## Zyxin (ZYX) in Felis catus

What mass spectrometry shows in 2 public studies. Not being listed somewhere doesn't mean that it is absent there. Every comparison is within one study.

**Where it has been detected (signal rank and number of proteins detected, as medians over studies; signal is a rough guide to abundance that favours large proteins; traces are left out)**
blood serum | no. 440 of 1600 (1 study)
renal medulla | no. 620 of 2400 (1 study)
renal cortex | no. 720 of 2600 (1 study)